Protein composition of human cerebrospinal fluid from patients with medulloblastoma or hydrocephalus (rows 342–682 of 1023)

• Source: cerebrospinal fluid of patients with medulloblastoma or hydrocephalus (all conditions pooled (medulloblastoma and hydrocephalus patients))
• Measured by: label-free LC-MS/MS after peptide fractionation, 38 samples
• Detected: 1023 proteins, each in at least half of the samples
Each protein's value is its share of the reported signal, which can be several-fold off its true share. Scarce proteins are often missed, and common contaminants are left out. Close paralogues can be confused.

FBLN5 [Q9UBX5]: 42 ppm; TKT [P29401]: 42 ppm; PEBP4 [Q96S96]: 42 ppm; RTN4R [Q9BZR6]: 42 ppm; GANAB [Q14697]: 42 ppm; ISLR2 [Q6UXK2]: 41 ppm; CLSTN2 [Q9H4D0]: 41 ppm; FSCN1 [Q16658]: 40 ppm; C16orf89 [Q6UX73]: 40 ppm; VSTM2B [A6NLU5]: 40 ppm; OLFML3 [Q9NRN5]: 40 ppm; CTSF [Q9UBX1]: 40 ppm; SELENOP [P49908]: 40 ppm; YWHAG [P61981]: 39 ppm; SFN [P31947]: 38 ppm; EEF1A1/EEF1A1P5 [P68104]: 38 ppm; CGREF1 [Q99674]: 38 ppm; SERPINE2 [P07093]: 38 ppm; TCEAL3/TCEAL6/TCEAL5 [Q969E4]: 37 ppm; RTN4RL2 [Q86UN3]: 37 ppm; GPI [P06744]: 37 ppm; AEBP1 [Q8IUX7]: 36 ppm; CLN5 [O75503]: 36 ppm; PLD3 [Q8IV08]: 36 ppm; LINGO1 [Q96FE5]: 36 ppm.
ALCAM [Q13740]: 36 ppm; GPC1 [P35052]: 36 ppm; CDH11 [P55287]: 35 ppm; COL6A3 [P12111]: 35 ppm; C2 [P06681]: 35 ppm; NPDC1 [Q9NQX5]: 35 ppm; MARCKS [P29966]: 34 ppm; NRP1 [O14786]: 34 ppm; IGLV3-21 [P80748]: 34 ppm; C1RL [Q9NZP8]: 33 ppm; LMAN2 [Q12907]: 33 ppm; EFEMP2 [O95967]: 33 ppm; CBR1 [P16152]: 33 ppm; NID2 [Q14112]: 32 ppm; CELSR2 [Q9HCU4]: 32 ppm; DDAH1 [O94760]: 32 ppm; FUCA1 [P04066]: 32 ppm; TNXB [P22105]: 32 ppm; CTSB [P07858]: 32 ppm; IL6ST [P40189]: 31 ppm; CTSL [P07711]: 31 ppm; LRP1 [Q07954]: 31 ppm; MAG [P20916]: 31 ppm; ADAM22 [Q9P0K1]: 31 ppm; MAN2A1 [Q16706]: 31 ppm.
CNTFR [P26992]: 31 ppm; L1CAM [P32004]: 31 ppm; IGKV3-7 [A0A075B6H7]: 30 ppm; NICOL1 [Q5BLP8]: 30 ppm; POMGNT1 [Q8WZA1]: 30 ppm; PROC [P04070]: 30 ppm; GPM6A [P51674]: 30 ppm; CAT [P04040]: 29 ppm; ARHGAP4 [P98171]: 29 ppm; TUBB4A [P04350]: 29 ppm; HTRA1 [Q92743]: 29 ppm; DIPK1C [Q0P6D2]: 29 ppm; PLXNB2 [O15031]: 29 ppm; SLITRK1 [Q96PX8]: 28 ppm; CTSH [P09668]: 28 ppm; PLOD3 [O60568]: 28 ppm; GFRA2 [O00451]: 28 ppm; APOL1 [O14791]: 28 ppm; QPCT [Q16769]: 27 ppm; ART3 [Q13508]: 27 ppm; TGOLN2 [O43493]: 27 ppm; LRRC4B [Q9NT99]: 26 ppm; RGMA [Q96B86]: 26 ppm; PCDH7 [O60245]: 26 ppm; ITIH3 [Q06033]: 26 ppm.
GSTP1 [P09211]: 26 ppm; TUBB [P07437]: 26 ppm; IGFBPL1 [Q8WX77]: 26 ppm; PTPRN [Q16849]: 26 ppm; SLC39A12 [Q504Y0]: 26 ppm; GNPTG [Q9UJJ9]: 25 ppm; CCN2 [P29279]: 25 ppm; IGLV7-46 [A0A075B6I9]: 25 ppm; RNASE4 [P34096]: 25 ppm; PI16 [Q6UXB8]: 25 ppm; GNS [P15586]: 25 ppm; CTNNB1 [P35222]: 25 ppm; LAMA2 [P24043]: 25 ppm; PVR [P15151]: 25 ppm; MCAM [P43121]: 24 ppm; H2AZ2/H2AZ1 [Q71UI9]: 24 ppm; FTH1 [P02794]: 24 ppm; ISLR [O14498]: 24 ppm; AXL [P30530]: 24 ppm; PRAP1 [Q96NZ9]: 24 ppm; APOM [O95445]: 24 ppm; MAT2B [Q9NZL9]: 24 ppm; TPM3 [P06753]: 23 ppm; CTBS [Q01459]: 23 ppm; FABP3 [P05413]: 23 ppm.
CNTNAP2 [Q9UHC6]: 23 ppm; UCHL1 [P09936]: 23 ppm; ATP1A2 [P50993]: 23 ppm; FABP5 [Q01469]: 23 ppm; SFRP1 [Q8N474]: 22 ppm; IGKV1-33 [P01594]: 22 ppm; SCG5 [P05408]: 22 ppm; IGHD [P01880]: 22 ppm; CADM2 [Q8N3J6]: 22 ppm; PTPRG [P23470]: 22 ppm; THBS4 [P35443]: 21 ppm; HSP90B1 [P14625]: 21 ppm; ATP6AP2 [O75787]: 21 ppm; IGHV3-49 [A0A087WU91]: 21 ppm; SH3BGRL3 [Q9H299]: 21 ppm; SPTBN1 [Q01082]: 21 ppm; CNP [P09543]: 21 ppm; ENDOD1 [O94919]: 21 ppm; FRZB [Q92765]: 21 ppm; GALNT2 [Q10471]: 21 ppm; PIANP [Q8IYJ0]: 21 ppm; CYCS [P99999]: 21 ppm; PSAT1 [Q9Y617]: 21 ppm; ANG [P03950]: 21 ppm; PRKCSH [P14314]: 21 ppm.
ADA2 [Q9NZK5]: 20 ppm; SDF4 [Q9BRK5]: 20 ppm; GALNT10 [Q86SR1]: 20 ppm; MANBA [O00462]: 20 ppm; IGHV1-2 [P23083]: 20 ppm; GOT2 [P00505]: 20 ppm; CPXM2 [Q8N436]: 20 ppm; YWHAQ [P27348]: 20 ppm; CNTNAP4 [Q9C0A0]: 20 ppm; PTN [P21246]: 19 ppm; H3-3A/H3-4/H3-5 [P84243]: 19 ppm; HAPLN2 [Q9GZV7]: 19 ppm; IGLL5 [A0A087WYR4]: 19 ppm; NLGN1 [Q8N2Q7]: 19 ppm; MAPT [P10636]: 19 ppm; TTN [Q8WZ42]: 19 ppm; LCAT [P04180]: 19 ppm; VSIG4 [Q9Y279]: 18 ppm; C4BPA [P04003]: 18 ppm; SLC25A6/SLC25A5 [P12236]: 18 ppm; IGLV4-69 [A0A075B6H9]: 18 ppm; CXCL16 [Q9H2A7]: 18 ppm; NID1 [P14543]: 18 ppm; CAMK2A [Q9UQM7]: 18 ppm; SHBG [P04278]: 18 ppm.
JCHAIN [P01591]: 18 ppm; ASAH1 [Q13510]: 18 ppm; DCN [P07585]: 18 ppm; CD81 [P60033]: 18 ppm; MINPP1 [Q9UNW1]: 18 ppm; SORCS3 [Q9UPU3]: 18 ppm; ECM2 [O94769]: 18 ppm; IGLV1-51 [P01701]: 18 ppm; SORL1 [Q92673]: 18 ppm; TCN2 [P20062]: 18 ppm; GAS6 [Q14393]: 17 ppm; LILRA1 [O75019]: 17 ppm; F9 [P00740]: 17 ppm; IGHV3OR16-13 [A0A075B7E8]: 17 ppm; CHI3L2 [Q15782]: 17 ppm; CUTA [O60888]: 17 ppm; KLK11 [Q9UBX7]: 17 ppm; CFL1 [P23528]: 16 ppm; PPIC [P45877]: 16 ppm; C1QTNF3 [Q9BXJ4]: 16 ppm; NUCB2 [P80303]: 16 ppm; RNASE6 [Q93091]: 16 ppm; SPTAN1 [Q13813]: 16 ppm; ROBO1 [Q9Y6N7]: 16 ppm; SEMA6A [Q9H2E6]: 16 ppm.
MIF [P14174]: 16 ppm; APOC3 [P02656]: 16 ppm; CD163 [Q86VB7]: 16 ppm; IGLC7 [A0M8Q6]: 15 ppm; GALNT11 [Q8NCW6]: 15 ppm; PAMR1 [Q6UXH9]: 15 ppm; ADAMTS4 [O75173]: 15 ppm; CD55 [P08174]: 15 ppm; APOC1 [P02654]: 15 ppm; PLOD1 [Q02809]: 15 ppm; TXN [P10599]: 15 ppm; FTL [P02792]: 15 ppm; MAN1C1 [Q9NR34]: 14 ppm; DLD [P09622]: 14 ppm; SPTA1 [P02549]: 14 ppm; CRYAB [P02511]: 14 ppm; GSTM3 [P21266]: 14 ppm; LRRN1 [Q6UXK5]: 14 ppm; RAN [P62826]: 14 ppm; AK1 [P00568]: 14 ppm; CNDP2 [Q96KP4]: 13 ppm; EZR [P15311]: 13 ppm; YWHAB [P31946]: 13 ppm; XRCC6 [P12956]: 13 ppm; SIL1 [Q9H173]: 13 ppm.
CTSC [P53634]: 13 ppm; APCS [P02743]: 13 ppm; HMCN1 [Q96RW7]: 13 ppm; LCP1 [P13796]: 13 ppm; LYVE1 [Q9Y5Y7]: 13 ppm; DEFA3/DEFA1 [P59666]: 13 ppm; LTBP4 [Q8N2S1]: 13 ppm; TAFA5 [Q7Z5A7]: 13 ppm; DST [Q03001]: 13 ppm; IGLV1-47 [P01700]: 12 ppm; MRC1 [P22897]: 12 ppm; IGHV3-7 [P01780]: 12 ppm; DCC [P43146]: 12 ppm; ADGRL1 [O94910]: 12 ppm; SOD2 [P04179]: 12 ppm; C1QTNF4 [Q9BXJ3]: 12 ppm; SDCBP [O00560]: 12 ppm; SPINT2 [O43291]: 12 ppm; IGHV1-46 [P01743]: 12 ppm; CYTL1 [Q9NRR1]: 12 ppm; RGMB [Q6NW40]: 12 ppm; GSS [P48637]: 12 ppm; SPOCK1 [Q08629]: 12 ppm; S100A6 [P06703]: 12 ppm; ATP1B1 [P05026]: 11 ppm.
IDS [P22304]: 11 ppm; FGFR1 [P11362]: 11 ppm; LTBP3 [Q9NS15]: 11 ppm; ADGRL3 [E7ESV6]: 11 ppm; LBP [P18428]: 11 ppm; CDH20 [Q9HBT6]: 11 ppm; DRAXIN [Q8NBI3]: 11 ppm; PFN1 [P07737]: 11 ppm; OAF [Q86UD1]: 11 ppm; FAT2 [Q9NYQ8]: 11 ppm; PTPRN2 [Q92932]: 11 ppm; CCN3 [P48745]: 11 ppm; FOLR1 [P15328]: 11 ppm; SLC3A2 [P08195]: 11 ppm; PLXDC1 [Q8IUK5]: 11 ppm; EXTL2 [Q9UBQ6]: 11 ppm; DNASE2 [O00115]: 11 ppm; ANPEP [P15144]: 11 ppm; NME2 [P22392]: 11 ppm; FETUB [Q9UGM5]: 11 ppm; NAXE [Q8NCW5]: 11 ppm; HSP90AB1 [P08238]: 11 ppm; CDH6 [P55285]: 10 ppm; STMN1 [P16949]: 10 ppm; TUBB3 [Q13509]: 10 ppm.
DGCR2 [P98153]: 10 ppm; SLC4A1 [P02730]: 10 ppm; HEPACAM [Q14CZ8]: 10 ppm; TFRC [P02786]: 10 ppm; CKMT1A [P12532]: 10 ppm; SCRN1 [Q12765]: 10 ppm; ARSA [P15289]: 10 ppm; IGHV2-70 [P01814]: 10 ppm; ANXA5 [P08758]: 10 ppm; SERPINB6 [P35237]: 9.9 ppm; COL6A2 [P12110]: 9.9 ppm; CD109 [Q6YHK3]: 9.9 ppm; CA11 [O75493]: 9.8 ppm; NRGN [Q92686]: 9.8 ppm; FKBP1A [P62942]: 9.8 ppm; MFGE8 [Q08431]: 9.8 ppm; S100A9 [P06702]: 9.7 ppm; UBA1 [P22314]: 9.5 ppm; CCK [P06307]: 9.4 ppm; EPX [P11678]: 9.4 ppm; SEMA3B [Q13214]: 9.4 ppm; B3GNT2 [Q9NY97]: 9.2 ppm; ABCA2 [Q9BZC7]: 9.2 ppm; PCDH1 [Q08174]: 9.2 ppm; ADGRB2 [O60241]: 9.1 ppm.
LAMP1 [P11279]: 9 ppm; LTBP2 [Q14767]: 9 ppm; PLEC [Q15149]: 9 ppm; PCMT1 [P22061]: 9 ppm; ATP2B2 [Q01814]: 8.9 ppm; EXT2 [Q93063]: 8.8 ppm; IGKV1-39 [P01597]: 8.8 ppm; LASP1 [Q14847]: 8.7 ppm; F10 [P00742]: 8.7 ppm; ICAM5 [Q9UMF0]: 8.7 ppm; MANEAL [Q5VSG8]: 8.7 ppm; BPNT2 [Q9NX62]: 8.7 ppm; AJAP1 [Q9UKB5]: 8.7 ppm; PTPRR [Q15256]: 8.7 ppm; CHAD [O15335]: 8.7 ppm; CCT6A [P40227]: 8.6 ppm; IL18BP [O95998]: 8.6 ppm; NRP2 [O60462]: 8.6 ppm; GOLIM4 [O00461]: 8.6 ppm; SRGN [P10124]: 8.5 ppm; PLCD1 [P51178]: 8.5 ppm; SORT1 [Q99523]: 8.5 ppm; NTRK2 [Q16620]: 8.5 ppm; ANK1 [P16157]: 8.5 ppm; CTSO [P43234]: 8.4 ppm.
CD5L [O43866]: 8.4 ppm; ARMH4 [Q86TY3]: 8.4 ppm; EPHA7 [Q15375]: 8.3 ppm; PODXL2 [Q9NZ53]: 8.3 ppm; EPHA5 [P54756]: 8.3 ppm; FSTL4 [Q6MZW2]: 8.2 ppm; OLFM2 [O95897]: 8.2 ppm; ANXA2/ANXA2P2 [P07355]: 8.1 ppm; LGMN [Q99538]: 8.1 ppm; LFNG [Q8NES3]: 8.1 ppm; FSTL5 [Q8N475]: 8.1 ppm; SUSD5 [O60279]: 8.1 ppm; FGFR2 [P21802]: 8.1 ppm; FAM174A [Q8TBP5]: 8 ppm; YWHAH [Q04917]: 8 ppm; HSPA1A [V9GZ37]: 8 ppm; TYRO3 [Q06418]: 8 ppm; UBE2N/UBE2NL [P61088]: 8 ppm; PTMA [P06454]: 8 ppm; SMPDL3A [Q92484]: 8 ppm; NEFL [P07196]: 7.9 ppm; DSP [P15924]: 7.9 ppm; PCDH9 [Q9HC56]: 7.9 ppm; HSPD1 [P10809]: 7.9 ppm; TREM2 [Q9NZC2]: 7.8 ppm.
THBS1 [P07996]: 7.8 ppm; MDH2 [P40926]: 7.7 ppm; CFHR2 [P36980]: 7.7 ppm; HS6ST3 [Q8IZP7]: 7.7 ppm; CACHD1 [Q5VU97]: 7.5 ppm; COCH [O43405]: 7.4 ppm; TUBA4A [P68366]: 7.3 ppm; GASK1B [Q6UWH4]: 7.3 ppm; HGFAC [Q04756]: 7.3 ppm; IGKV1D-12 [P01611]: 7.3 ppm; QDPR [P09417]: 7.3 ppm; SCRG1 [O75711]: 7.2 ppm; PCDHAC2 [Q9Y5I4]: 7.1 ppm; GNB1 [P62873]: 7 ppm; EPHB6 [O15197]: 7 ppm; S100A8 [P05109]: 6.9 ppm.